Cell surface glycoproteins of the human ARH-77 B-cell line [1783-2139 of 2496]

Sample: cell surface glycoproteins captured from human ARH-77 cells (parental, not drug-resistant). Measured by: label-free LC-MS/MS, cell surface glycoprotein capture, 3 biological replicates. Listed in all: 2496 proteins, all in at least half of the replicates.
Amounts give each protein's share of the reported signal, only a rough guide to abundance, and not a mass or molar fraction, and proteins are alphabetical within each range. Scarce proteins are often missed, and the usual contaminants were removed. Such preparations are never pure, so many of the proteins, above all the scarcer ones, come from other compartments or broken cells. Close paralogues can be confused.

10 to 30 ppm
AAR2 (Protein AAR2 homolog)
ABCB6 (ATP-binding cassette sub-family B member 6) | annotated in: cell membrane and mitochondrion
ABCB7 (Iron-sulfur clusters transporter ABCB7, mitochondrial) | annotated in: mitochondrion
ACOT7 (Cytosolic acyl coenzyme A thioester hydrolase) | annotated in: cytoplasm and cytosol
ACTN4 (Alpha-actinin-4) | annotated in: nucleus and cytoplasm
ACTR3 (Actin-related protein 3) | annotated in: cytoplasm and cytoskeleton
AFG2A (ATPase family gene 2 protein homolog A) | annotated in: cytoplasm and mitochondrion
AFG2B (ATPase family gene 2 protein homolog B) | annotated in: cytoplasm and cytoskeleton
AHCYL1 (S-adenosylhomocysteine hydrolase-like protein 1) | annotated in: endoplasmic reticulum and cytoplasm
AK4 (Adenylate kinase 4, mitochondrial) | annotated in: mitochondrion
AKAP13 (A-kinase anchor protein 13) | annotated in: cytoplasm and cytosol
ALDH1L2 (Mitochondrial 10-formyltetrahydrofolate dehydrogenase) | annotated in: mitochondrion
ANAPC7 (Anaphase-promoting complex subunit 7) | annotated in: cytoplasm and cytoskeleton
ANKH (Mineralization regulator ANKH) | annotated in: cell membrane
ANXA11 (Annexin A11) | annotated in: cytoplasm and melanosome
APOBEC3C (DNA dC->dU-editing enzyme APOBEC-3C) | annotated in: nucleus and cytoplasm
ARAF (Serine/threonine-protein kinase A-Raf)
ARHGAP30 (Rho GTPase-activating protein 30) | annotated in: cytoplasmic vesicle
ARHGDIB (Rho GDP-dissociation inhibitor 2) | annotated in: cytoplasm and cytosol
ARID3B (AT-rich interactive domain-containing protein 3B) | annotated in: nucleus
ARL6IP4 (ADP-ribosylation factor-like protein 6-interacting protein 4) | annotated in: nucleus and nucleolus
ARL8A (ADP-ribosylation factor-like protein 8A) | annotated in: late endosome membrane and lysosome
ATP2C1 (Calcium-transporting ATPase type 2C member 1) | annotated in: Golgi
ATP5PD (ATP synthase peripheral stalk subunit d, mitochondrial) | annotated in: mitochondrion
ATP6AP2 (Renin receptor) | annotated in: endoplasmic reticulum and lysosome
ATP6V0A2 (V-type proton ATPase 116 kDa subunit a 2) | annotated in: cell membrane and endosome membrane
ATP6V1B2 (V-type proton ATPase subunit B, brain isoform) | annotated in: apical cell membrane and melanosome
ATR (Serine/threonine-protein kinase ATR) | annotated in: nucleus and chromosome
ATRN (Attractin) | annotated in: cell membrane and secreted
AURKA (Aurora kinase A) | annotated in: cytoplasm and cytoskeleton
BABAM1 (BRISC and BRCA1-A complex member 1) | annotated in: cytoplasm and nucleus
BAG6 (Large proline-rich protein BAG6) | annotated in: cytoplasm and cytosol
BCAP31 (B-cell receptor-associated protein 31) | annotated in: endoplasmic reticulum
BCS1L (Mitochondrial chaperone BCS1) | annotated in: mitochondrion
BLK (Tyrosine-protein kinase Blk) | annotated in: cell membrane
BUD13 (BUD13 homolog) | annotated in: nucleus
C17orf75 (Protein Njmu-R1) | annotated in: Golgi and cytoplasmic vesicle
CAMK4 (Calcium/calmodulin-dependent protein kinase type IV) | annotated in: cytoplasm and nucleus
CBS (Cystathionine beta-synthase) | annotated in: cytoplasm and nucleus
CBX6 (Chromobox protein homolog 6) | annotated in: nucleus and chromosome
CCDC59 (Thyroid transcription factor 1-associated protein 26) | annotated in: nucleus
CD63 (CD63 antigen) | annotated in: cell membrane and lysosome
CDC16 (Cell division cycle protein 16 homolog) | annotated in: cytoplasm and cytoskeleton
CDC27 (Cell division cycle protein 27 homolog) | annotated in: nucleus and cytoplasm
CDIPT (CDP-diacylglycerol--inositol 3-phosphatidyltransferase) | annotated in: endoplasmic reticulum and cell membrane
CDK6 (Cyclin-dependent kinase 6) | annotated in: cytoplasm and nucleus
CEACAM1 (Cell adhesion molecule CEACAM1) | annotated in: cell membrane and lateral cell membrane
CENPC (Centromere protein C) | annotated in: nucleus and chromosome
CERS2 (Ceramide synthase 2) | annotated in: endoplasmic reticulum
CGAS (Cyclic GMP-AMP synthase) | annotated in: nucleus and chromosome
CHORDC1 (Cysteine and histidine-rich domain-containing protein 1)
CHTF18 (Chromosome transmission fidelity protein 18 homolog) | annotated in: nucleus
CHUK (Inhibitor of nuclear factor kappa-B kinase subunit alpha) | annotated in: cytoplasm and nucleus
CIP2A (Protein CIP2A) | annotated in: cytoplasm and chromosome
CLCN7 (H(+)/Cl(-) exchange transporter 7) | annotated in: lysosome
CLIC1 (Chloride intracellular channel protein 1) | annotated in: nucleus and cytoplasm
CLPTM1 (Putative lipid scramblase CLPTM1) | annotated in: membrane
CLTA (Clathrin light chain A) | annotated in: cytoplasmic vesicle membrane and membrane
CMPK1 (UMP-CMP kinase) | annotated in: nucleus and cytoplasm
CNN2 (Calponin-2)
CNP (2',3'-cyclic-nucleotide 3'-phosphodiesterase) | annotated in: membrane and melanosome
COG3 (Conserved oligomeric Golgi complex subunit 3) | annotated in: Golgi
COPZ1 (Coatomer subunit zeta-1) | annotated in: cytoplasm and Golgi
COX5B (Cytochrome c oxidase subunit 5B, mitochondrial) | annotated in: mitochondrion
CPSF7 (Cleavage and polyadenylation specificity factor subunit 7) | annotated in: nucleus and cytoplasm
CRYBG1 (Beta/gamma crystallin domain-containing protein 1)
CTU1 (Cytoplasmic tRNA 2-thiolation protein 1) | annotated in: cytoplasm
CYFIP1 (Cytoplasmic FMR1-interacting protein 1) | annotated in: cytoplasm and perinuclear region
DAP3 (Small ribosomal subunit protein mS29) | annotated in: mitochondrion
DCXR (L-xylulose reductase) | annotated in: membrane
DDX42 (ATP-dependent RNA helicase DDX42) | annotated in: cytoplasm and nucleus
DHRS7 (Dehydrogenase/reductase SDR family member 7) | annotated in: endoplasmic reticulum
DHX30 (ATP-dependent RNA helicase DHX30) | annotated in: cytoplasm and mitochondrion
DNA2 (DNA replication ATP-dependent helicase/nuclease DNA2) | annotated in: nucleus and mitochondrion
DOCK10 (Dedicator of cytokinesis protein 10) | annotated in: nucleus and cytoplasm
DOCK8 (Dedicator of cytokinesis protein 8) | annotated in: cytoplasm and cell membrane
DPF2 (Zinc finger protein ubi-d4) | annotated in: nucleus and cytoplasm
DPYSL2 (Dihydropyrimidinase-related protein 2) | annotated in: cytoplasm and cytosol
DSP (Desmoplakin) | annotated in: cell junction and desmosome
DYNLRB1/DYNLRB2 (Dynein light chain roadblock-type 1) | annotated in: cytoplasm and cytoskeleton
EBP (3-beta-hydroxysteroid-Delta(8),Delta(7)-isomerase) | annotated in: endoplasmic reticulum and nucleus
ECHDC1 (Ethylmalonyl-CoA decarboxylase) | annotated in: cytoplasm and cytosol
EDEM3 (ER degradation-enhancing alpha-mannosidase-like protein 3) | annotated in: endoplasmic reticulum
EIF2A (Eukaryotic translation initiation factor 2A)
EIF2B1 (Translation initiation factor eIF2B subunit alpha) | annotated in: cytoplasm and cytosol
EIF3H (Eukaryotic translation initiation factor 3 subunit H) | annotated in: cytoplasm
EIF4B (Eukaryotic translation initiation factor 4B)
EIF6 (Eukaryotic translation initiation factor 6) | annotated in: cytoplasm and nucleus
ELOVL5 (Very long chain fatty acid elongase 5) | annotated in: endoplasmic reticulum and cell projection
ELP3 (Elongator complex protein 3) | annotated in: cytoplasm and nucleus
EMC7 (Endoplasmic reticulum membrane protein complex subunit 7) | annotated in: endoplasmic reticulum
EML2 (Echinoderm microtubule-associated protein-like 2) | annotated in: cytoplasm and cytoskeleton
ERLEC1 (Endoplasmic reticulum lectin 1) | annotated in: endoplasmic reticulum
ERP44 (Endoplasmic reticulum resident protein 44) | annotated in: endoplasmic reticulum
ESCO2 (N-acetyltransferase ESCO2) | annotated in: nucleus and chromosome
ESF1 (ESF1 homolog) | annotated in: nucleus and nucleolus
EXOC3 (Exocyst complex component 3) | annotated in: cytoplasm and perinuclear region
EXOC6 (Exocyst complex component 6) | annotated in: cytoplasm and perinuclear region
FAM20B (Glycosaminoglycan xylosylkinase) | annotated in: Golgi
FBXL12 (F-box/LRR-repeat protein 12)
FDPS (Farnesyl pyrophosphate synthase) | annotated in: cytoplasm
FH (Fumarate hydratase, mitochondrial) | annotated in: mitochondrion and cytoplasm
FHOD1 (FH1/FH2 domain-containing protein 1) | annotated in: cytoplasm and cytoskeleton
FKBP4 (Peptidyl-prolyl cis-trans isomerase FKBP4) | annotated in: cytoplasm and cytosol
FOXK1 (Forkhead box protein K1) | annotated in: nucleus and cytoplasm
FOXRED1 (FAD-dependent oxidoreductase domain-containing protein 1) | annotated in: mitochondrion
FPGS (Folylpolyglutamate synthase, mitochondrial) | annotated in: mitochondrion and cytoplasm
FRG1 (Protein FRG1) | annotated in: nucleus and cajal body
FUBP1 (Far upstream element-binding protein 1) | annotated in: nucleus
FUBP3 (Far upstream element-binding protein 3) | annotated in: nucleus
FZD6 (Frizzled-6) | annotated in: membrane and cell membrane
GBP4 (Guanylate-binding protein 4) | annotated in: Golgi and cytoplasm
GFM1 (Elongation factor G, mitochondrial) | annotated in: mitochondrion
GLG1 (Golgi apparatus protein 1) | annotated in: Golgi and cytoplasm
GNB2 (Guanine nucleotide-binding protein G(I)/G(S)/G(T) subunit beta-2) | annotated in: cytoplasm and perinuclear region
GOLM2 (Protein GOLM2) | annotated in: membrane
GOT2 (Aspartate aminotransferase, mitochondrial) | annotated in: mitochondrion and cell membrane
GSDME (Gasdermin-E) | annotated in: cell membrane and cytoplasm
HCLS1 (Hematopoietic lineage cell-specific protein) | annotated in: membrane and cytoplasm
HDAC2 (Histone deacetylase 2) | annotated in: nucleus and cytoplasm
HDAC3 (Histone deacetylase 3) | annotated in: nucleus and chromosome
HDLBP (Vigilin) | annotated in: cytoplasm and nucleus
HEATR5B (HEAT repeat-containing protein 5B) | annotated in: cytoplasm and perinuclear region
HIGD1A (HIG1 domain family member 1A, mitochondrial) | annotated in: mitochondrion
HTATSF1 (17S U2 SnRNP complex component HTATSF1) | annotated in: nucleus and chromosome
IFNAR2 (Interferon alpha/beta receptor 2) | annotated in: cell membrane and secreted
IK (Protein Red) | annotated in: nucleus and nucleoplasm
IL18R1 (Interleukin-18 receptor 1) | annotated in: membrane
IMP4 (U3 small nucleolar ribonucleoprotein protein IMP4) | annotated in: nucleus and nucleolus
INO80 (Chromatin-remodeling ATPase INO80) | annotated in: cytoplasm and nucleus
INTS4 (Integrator complex subunit 4) | annotated in: nucleus and cytoplasm
ITFG1 (T-cell immunomodulatory protein) | annotated in: secreted and membrane
ITGAM (Integrin alpha-M) | annotated in: cell membrane and membrane raft
ITPR1 (Inositol 1,4,5-trisphosphate-gated calcium channel ITPR1) | annotated in: endoplasmic reticulum and cytoplasmic vesicle
ITPR2 (Inositol 1,4,5-trisphosphate-gated calcium channel ITPR2) | annotated in: endoplasmic reticulum and cytoplasmic vesicle
ITPR3 (Inositol 1,4,5-trisphosphate-gated calcium channel ITPR3) | annotated in: endoplasmic reticulum and cytoplasmic vesicle
KCMF1 (E3 ubiquitin-protein ligase KCMF1) | annotated in: cytoplasm and late endosome
KCNN4 (Intermediate conductance calcium-activated potassium channel protein 4) | annotated in: cell membrane and cell projection
KDM1A (Lysine-specific histone demethylase 1A) | annotated in: nucleus and chromosome
KDM5A (Lysine-specific demethylase 5A) | annotated in: nucleus and nucleolus
KIF13B (Kinesin-like protein KIF13B) | annotated in: cytoplasm and cytoskeleton
KIF18B (Kinesin-like protein KIF18B) | annotated in: nucleus and cytoplasm
KIF2C (Kinesin-like protein KIF2C) | annotated in: cytoplasm and cytoskeleton
KIF4A/KIF4B (Chromosome-associated kinesin KIF4A) | annotated in: nucleus and cytoplasm
KIF5B (Kinesin-1 heavy chain) | annotated in: cytoplasm and cytoskeleton
KPNA3 (Importin subunit alpha-4) | annotated in: cytoplasm and nucleus
KPNA6/KPNA5 (Importin subunit alpha-7)
LAMTOR1 (Ragulator complex protein LAMTOR1) | annotated in: lysosome and late endosome membrane
LARP4 (La-related protein 4) | annotated in: cytoplasm and stress granule
LARS2 (Leucine--tRNA ligase, mitochondrial) | annotated in: mitochondrion
LCLAT1 (Lysocardiolipin acyltransferase 1) | annotated in: endoplasmic reticulum
LETM1 (Mitochondrial proton/calcium exchanger protein) | annotated in: mitochondrion
LMBRD2 (G-protein coupled receptor-associated protein LMBRD2) | annotated in: cell membrane
LRIG3 (Leucine-rich repeats and immunoglobulin-like domains protein 3) | annotated in: cell membrane and cytoplasmic vesicle membrane
LRP6 (Low-density lipoprotein receptor-related protein 6) | annotated in: cell membrane and endoplasmic reticulum
LRRC47 (Leucine-rich repeat-containing protein 47)
LRWD1 (Leucine-rich repeat and WD repeat-containing protein 1) | annotated in: nucleus and chromosome
MAGED2 (Melanoma-associated antigen D2)
MALT1 (Mucosa-associated lymphoid tissue lymphoma translocation protein 1) | annotated in: cytoplasm and perinuclear region
MAP2K1 (Dual specificity mitogen-activated protein kinase kinase 1) | annotated in: cytoplasm and cytoskeleton
MAP3K4 (Mitogen-activated protein kinase kinase kinase 4) | annotated in: cytoplasm and perinuclear region
MAP7D1 (MAP7 domain-containing protein 1) | annotated in: cytoplasm and cytoskeleton
MDC1 (Mediator of DNA damage checkpoint protein 1) | annotated in: nucleus and chromosome
MFAP1 (Microfibrillar-associated protein 1) | annotated in: nucleus
MGAT2 (Alpha-1,6-mannosyl-glycoprotein 2-beta-N-acetylglucosaminyltransferase) | annotated in: Golgi
MIA3 (Transport and Golgi organization protein 1 homolog) | annotated in: endoplasmic reticulum
MRPL14 (Large ribosomal subunit protein uL14m) | annotated in: mitochondrion
MRPL20 (Large ribosomal subunit protein bL20m) | annotated in: mitochondrion
MRPL41 (Large ribosomal subunit protein mL41) | annotated in: mitochondrion
MRPL44 (Large ribosomal subunit protein mL44) | annotated in: mitochondrion
MRPL49 (Large ribosomal subunit protein mL49) | annotated in: mitochondrion
MRPS11 (Small ribosomal subunit protein uS11m) | annotated in: mitochondrion
MRPS18B (Small ribosomal subunit protein mS40) | annotated in: mitochondrion
MRPS2 (Small ribosomal subunit protein uS2m) | annotated in: mitochondrion
MRPS21 (Small ribosomal subunit protein bS21m) | annotated in: mitochondrion
MRPS24 (Small ribosomal subunit protein uS3m) | annotated in: mitochondrion
MSH3 (DNA mismatch repair protein Msh3)
MTF2 (Metal-response element-binding transcription factor 2) | annotated in: nucleus
MTX1 (Metaxin-1) | annotated in: membrane and mitochondrion
MTX2 (Metaxin-2) | annotated in: mitochondrion
MVP (Major vault protein) | annotated in: cytoplasm and nucleus
MYO6 (Unconventional myosin-VI) | annotated in: Golgi and nucleus
MYORG (Myogenesis-regulating glycosidase) | annotated in: nucleus and endoplasmic reticulum
NACA (Nascent polypeptide-associated complex subunit alpha) | annotated in: cytoplasm and nucleus
NARS1 (Asparagine--tRNA ligase, cytoplasmic) | annotated in: cytoplasm
NASP (Nuclear autoantigenic sperm protein) | annotated in: cytoplasm and nucleus
NCEH1 (Neutral cholesterol ester hydrolase 1) | annotated in: cell membrane and microsome
NDUFV2 (NADH dehydrogenase [ubiquinone] flavoprotein 2, mitochondrial) | annotated in: mitochondrion
NEK9 (Serine/threonine-protein kinase Nek9) | annotated in: cytoplasm and nucleus
NFKB2 (Nuclear factor NF-kappa-B p100 subunit) | annotated in: nucleus and cytoplasm
NIFK (MKI67 FHA domain-interacting nucleolar phosphoprotein) | annotated in: nucleus and nucleolus
NIPSNAP2 (Protein NipSnap homolog 2) | annotated in: mitochondrion
NMD3 (60S ribosomal export protein NMD3) | annotated in: cytoplasm and nucleus
NOL8 (Nucleolar protein 8) | annotated in: nucleus and nucleolus
NUDT21 (Cleavage and polyadenylation specificity factor subunit 5) | annotated in: nucleus and cytoplasm
NUP35 (Nucleoporin NUP35) | annotated in: nucleus and nuclear pore complex
NXF1 (Nuclear RNA export factor 1) | annotated in: nucleus and nucleoplasm
OGA (Protein O-GlcNAcase) | annotated in: nucleus and cytoplasm
OGFR (Opioid growth factor receptor) | annotated in: cytoplasm and nucleus
OGT (UDP-N-acetylglucosamine--peptide N-acetylglucosaminyltransferase 110 kDa subunit) | annotated in: nucleus and cytoplasm
OS9 (Protein OS-9) | annotated in: endoplasmic reticulum
PABPN1 (Polyadenylate-binding protein 2) | annotated in: nucleus and cytoplasm
PANK4 (4'-phosphopantetheine phosphatase) | annotated in: cytoplasm
PARK7 (Parkinson disease protein 7) | annotated in: cell membrane and cytoplasm
PCMTD1 (Protein-L-isoaspartate O-methyltransferase domain-containing protein 1) | annotated in: cytoplasm and membrane
PDHA1 (Pyruvate dehydrogenase E1 component subunit alpha, somatic form, mitochondrial) | annotated in: mitochondrion
PDHX (Pyruvate dehydrogenase protein X component, mitochondrial) | annotated in: mitochondrion
PDIA5 (Protein disulfide-isomerase A5) | annotated in: endoplasmic reticulum
PDLIM7 (PDZ and LIM domain protein 7) | annotated in: cytoplasm and cytoskeleton
PHF8 (Histone lysine demethylase PHF8) | annotated in: nucleus and nucleolus
PIGT (GPI-anchor transamidase component PIGT) | annotated in: endoplasmic reticulum
PIGU (GPI-anchor transamidase component PIGU) | annotated in: endoplasmic reticulum
PIK3C3 (Phosphatidylinositol 3-kinase catalytic subunit type 3) | annotated in: midbody and late endosome
PIP5K1A (Phosphatidylinositol 4-phosphate 5-kinase type-1 alpha) | annotated in: cell membrane and cytoplasm
PKP2 (Plakophilin-2) | annotated in: nucleus and cell junction
PMM2 (Phosphomannomutase 2) | annotated in: cytoplasm
PMS1 (PMS1 protein homolog 1) | annotated in: nucleus
POLR3A (DNA-directed RNA polymerase III subunit RPC1) | annotated in: nucleus and cytoplasm
POP4 (Ribonuclease P protein subunit p29) | annotated in: nucleus and nucleolus
PPHLN1 (Periphilin-1) | annotated in: nucleus and cytoplasm
PPP2R5D (Serine/threonine-protein phosphatase 2A 56 kDa regulatory subunit delta isoform) | annotated in: cytoplasm and nucleus
PPP4R3A (Serine/threonine-protein phosphatase 4 regulatory subunit 3A) | annotated in: cytoplasm and cytoskeleton
PPP6R2 (Serine/threonine-protein phosphatase 6 regulatory subunit 2) | annotated in: cytoplasm
PRDX5 (Peroxiredoxin-5, mitochondrial) | annotated in: mitochondrion and cytoplasm
PRKAA1 (5'-AMP-activated protein kinase catalytic subunit alpha-1) | annotated in: cytoplasm and nucleus
PRKAG1 (5'-AMP-activated protein kinase subunit gamma-1)
PRORP (Mitochondrial ribonuclease P catalytic subunit) | annotated in: mitochondrion
PRRT3 (Proline-rich transmembrane protein 3) | annotated in: membrane
PSMA3 (Proteasome subunit alpha type-3) | annotated in: cytoplasm and nucleus
PSMB5 (Proteasome subunit beta type-5) | annotated in: cytoplasm and nucleus
PSMD10 (26S proteasome non-ATPase regulatory subunit 10) | annotated in: cytoplasm and nucleus
PTBP3 (Polypyrimidine tract-binding protein 3)
PTPN11 (Tyrosine-protein phosphatase non-receptor type 11) | annotated in: cytoplasm and nucleus
PWP2 (Periodic tryptophan protein 2 homolog) | annotated in: nucleus and nucleolus
PYCR3 (Pyrroline-5-carboxylate reductase 3) | annotated in: cytoplasm
RAB33A (Ras-related protein Rab-33A) | annotated in: cell membrane
RAB8B (Ras-related protein Rab-8B) | annotated in: cell membrane and cytoplasmic vesicle
RABL2B/RABL2A (Rab-like protein 2B) | annotated in: cytoplasm and cytoskeleton
RAP2B/RAP2A (Ras-related protein Rap-2b) | annotated in: recycling endosome membrane
RASSF4 (Ras association domain-containing protein 4)
RBM17 (Splicing factor 45) | annotated in: nucleus
RBM28 (RNA-binding protein 28) | annotated in: nucleus and nucleolus
RDH11 (Retinol dehydrogenase 11) | annotated in: endoplasmic reticulum
RER1 (Protein RER1) | annotated in: Golgi
RFT1 (Man(5)GlcNAc(2)-PP-dolichol translocation protein RFT1) | annotated in: endoplasmic reticulum
RGS19 (Regulator of G-protein signaling 19) | annotated in: membrane
RIC8A (Chaperone Ric-8A) | annotated in: cytoplasm and cell cortex
RIOX1 (Ribosomal oxygenase 1) | annotated in: nucleus and nucleolus
RNF40 (E3 ubiquitin-protein ligase BRE1B) | annotated in: nucleus
RNGTT (mRNA-capping enzyme) | annotated in: nucleus
RNPS1 (RNA-binding protein with serine-rich domain 1) | annotated in: nucleus and cytoplasm
RP9 (Retinitis pigmentosa 9 protein) | annotated in: nucleus
RPAP1 (RNA polymerase II-associated protein 1) | annotated in: nucleus
RPL29 (Large ribosomal subunit protein eL29) | annotated in: cytoplasm
RPS28 (Small ribosomal subunit protein eS28) | annotated in: cytoplasm and cytosol
RPS6KA1 (Ribosomal protein S6 kinase alpha-1) | annotated in: nucleus and cytoplasm
RRM2 (Ribonucleoside-diphosphate reductase subunit M2) | annotated in: cytoplasm and nucleus
RRP9 (U3 small nucleolar RNA-interacting protein 2) | annotated in: nucleus and nucleolus
RSRC1 (Serine/Arginine-related protein 53) | annotated in: nucleus and cytoplasm
RTCA (RNA 3'-terminal phosphate cyclase) | annotated in: nucleus and nucleoplasm
RUFY1 (RUN and FYVE domain-containing protein 1) | annotated in: early endosome membrane
RUSF1 (RUS family member 1) | annotated in: membrane
SAE1 (SUMO-activating enzyme subunit 1) | annotated in: nucleus
SAFB (Scaffold attachment factor B1) | annotated in: nucleus
SARS1 (Serine--tRNA ligase, cytoplasmic) | annotated in: cytoplasm and nucleus
SART1 (U4/U6.U5 tri-snRNP-associated protein 1) | annotated in: nucleus
SCFD1 (Sec1 family domain-containing protein 1) | annotated in: cytoplasm and endoplasmic reticulum
SCP2 (Sterol carrier protein 2) | annotated in: peroxisome and cytoplasm
SEC61B (Protein transport protein Sec61 subunit beta) | annotated in: endoplasmic reticulum
SENP1 (Sentrin-specific protease 1) | annotated in: nucleus and cytoplasm
SERINC1 (Serine incorporator 1) | annotated in: endoplasmic reticulum
SFXN2 (Sideroflexin-2) | annotated in: mitochondrion
SIGLEC10 (Sialic acid-binding Ig-like lectin 10) | annotated in: cell membrane and secreted
SKIC8 (Superkiller complex protein 8) | annotated in: nucleus and cytoplasm
SLC13A1 (Solute carrier family 13 member 1) | annotated in: apical cell membrane
SLC25A15 (Mitochondrial ornithine transporter 1) | annotated in: mitochondrion
SLC25A17 (Peroxisomal membrane protein PMP34) | annotated in: cytoplasm and peroxisome
SLC25A25 (Mitochondrial adenyl nucleotide antiporter SLC25A25) | annotated in: mitochondrion
SLC25A30 (Kidney mitochondrial carrier protein 1) | annotated in: mitochondrion
SLC25A33 (Solute carrier family 25 member 33) | annotated in: mitochondrion
SLC25A40 (Mitochondrial glutathione transporter SLC25A40) | annotated in: mitochondrion
SLC43A2 (Large neutral amino acids transporter small subunit 4) | annotated in: cell membrane and basolateral cell membrane
SLC44A1 (Choline transporter-like protein 1) | annotated in: cell membrane and mitochondrion
SMARCC1 (SWI/SNF complex subunit SMARCC1) | annotated in: nucleus and cytoplasm
SMARCE1 (SWI/SNF-related matrix-associated actin-dependent regulator of chromatin subfamily E member 1) | annotated in: nucleus
SMC6 (Structural maintenance of chromosomes protein 6) | annotated in: nucleus and chromosome
SNRNP40 (U5 small nuclear ribonucleoprotein 40 kDa protein) | annotated in: nucleus
SNRPB2 (U2 small nuclear ribonucleoprotein B'') | annotated in: nucleus
SNRPG/SNRPGP15 (Small nuclear ribonucleoprotein G) | annotated in: cytoplasm and cytosol
SNU13 (NHP2-like protein 1) | annotated in: nucleus and nucleolus
SPATS2L (SPATS2-like protein) | annotated in: cytoplasm and nucleus
SPCS1 (Signal peptidase complex subunit 1) | annotated in: endoplasmic reticulum
SRSF1 (Serine/arginine-rich splicing factor 1) | annotated in: cytoplasm and nucleus
SRSF10 (Serine/arginine-rich splicing factor 10) | annotated in: nucleus and cytoplasm
SRSF9 (Serine/arginine-rich splicing factor 9) | annotated in: nucleus
STAU2 (Double-stranded RNA-binding protein Staufen homolog 2) | annotated in: cytoplasm and nucleus
STK10 (Serine/threonine-protein kinase 10) | annotated in: cell membrane
SUCLG2 (Succinate--CoA ligase [GDP-forming] subunit beta, mitochondrial) | annotated in: mitochondrion
SUPT4H1 (Transcription elongation factor SPT4) | annotated in: nucleus
TAF1/TAF1L (Transcription initiation factor TFIID subunit 1) | annotated in: nucleus
TASOR (Protein TASOR) | annotated in: nucleus and chromosome
TBCD (Tubulin-specific chaperone D) | annotated in: cell junction and tight junction
TBP/TBPL2 (TATA-box-binding protein) | annotated in: nucleus
TGS1 (Trimethylguanosine synthase) | annotated in: cytoplasm and nucleus
TIMM21 (Mitochondrial import inner membrane translocase subunit Tim21) | annotated in: mitochondrion
TIMMDC1 (Complex I assembly factor TIMMDC1, mitochondrial) | annotated in: mitochondrion
TLR10 (Toll-like receptor 10) | annotated in: membrane
TMEM126B (Complex I assembly factor TMEM126B, mitochondrial) | annotated in: mitochondrion
TMEM167A (Protein kish-A) | annotated in: Golgi
TMEM245 (Transmembrane protein 245) | annotated in: membrane
TMEM63A (Mechanosensitive cation channel TMEM63A) | annotated in: lysosome and early endosome membrane
TNFAIP2 (Tumor necrosis factor alpha-induced protein 2)
TNFAIP3 (Tumor necrosis factor alpha-induced protein 3) | annotated in: cytoplasm and nucleus
TNFSF4 (Tumor necrosis factor ligand superfamily member 4) | annotated in: membrane
TOPBP1 (DNA topoisomerase 2-binding protein 1) | annotated in: nucleus and chromosome
TPX2 (Targeting protein for Xklp2) | annotated in: nucleus and cytoplasm
TRA2A (Transformer-2 protein homolog alpha) | annotated in: nucleus
TRAFD1 (TRAF-type zinc finger domain-containing protein 1)
TRIM33 (E3 ubiquitin-protein ligase TRIM33) | annotated in: nucleus
TRMT2A (tRNA (uracil-5-)-methyltransferase homolog A) | annotated in: cytoplasm and cytosol
TRMU (Mitochondrial tRNA-specific 2-thiouridylase 1) | annotated in: mitochondrion
TTI2 (TELO2-interacting protein 2)
TXNL1 (Thioredoxin-like protein 1) | annotated in: cytoplasm and nucleus
U2AF2 (Splicing factor U2AF 65 kDa subunit) | annotated in: nucleus
UBA5 (Ubiquitin-like modifier-activating enzyme 5) | annotated in: cytoplasm and nucleus
UBE3A (Ubiquitin-protein ligase E3A) | annotated in: cytoplasm and nucleus
UBIAD1 (UbiA prenyltransferase domain-containing protein 1) | annotated in: endoplasmic reticulum and Golgi
UBLCP1 (Ubiquitin-like domain-containing CTD phosphatase 1) | annotated in: nucleus
UBTF (Nucleolar transcription factor 1) | annotated in: nucleus and nucleolus
UCHL5 (Ubiquitin carboxyl-terminal hydrolase isozyme L5) | annotated in: cytoplasm and nucleus
UCKL1 (Uridine-cytidine kinase-like 1) | annotated in: cytoplasm and nucleus
UHRF1 (E3 ubiquitin-protein ligase UHRF1) | annotated in: nucleus
UQCR10 (Cytochrome b-c1 complex subunit 9) | annotated in: mitochondrion
USP5 (Ubiquitin carboxyl-terminal hydrolase 5) | annotated in: cytoplasm and stress granule
VMP1 (Vacuole membrane protein 1) | annotated in: endoplasmic reticulum and cell membrane
VPS52 (Vacuolar protein sorting-associated protein 52 homolog) | annotated in: Golgi and endosome membrane
WDR18 (WD repeat-containing protein 18) | annotated in: nucleus and nucleolus
WDR70 (WD repeat-containing protein 70)
WNK1 (Serine/threonine-protein kinase WNK1) | annotated in: cytoplasm and nucleus
WRNIP1 (ATPase WRNIP1) | annotated in: nucleus and cytoplasm
XPR1 (Solute carrier family 53 member 1) | annotated in: cell membrane
XRCC1 (DNA repair protein XRCC1) | annotated in: nucleus and chromosome
XRN1 (5'-3' exoribonuclease 1) | annotated in: cytoplasm
YIF1A (Protein YIF1A) | annotated in: endoplasmic reticulum and Golgi
YWHAB (14-3-3 protein beta/alpha) | annotated in: cytoplasm and melanosome
YWHAH (14-3-3 protein eta)
ZC3H14 (Zinc finger CCCH domain-containing protein 14) | annotated in: nucleus and cytoplasm
ZC3H4 (Zinc finger CCCH domain-containing protein 4) | annotated in: chromosome
ZC3HC1 (Zinc finger C3HC-type protein 1) | annotated in: nucleus
ZMYM2 (Zinc finger MYM-type protein 2) | annotated in: nucleus
ZNF106 (Zinc finger protein 106) | annotated in: nucleus and nucleolus
ZNF146 (Zinc finger protein OZF) | annotated in: nucleus
ZNF148 (Zinc finger protein 148) | annotated in: nucleus
ZNF22 (Zinc finger protein 22) | annotated in: nucleus
ZNF24 (Zinc finger protein 24) | annotated in: nucleus
ZNF280C (Zinc finger protein 280C) | annotated in: nucleus
ZPR1 (Zinc finger protein ZPR1) | annotated in: nucleus and nucleolus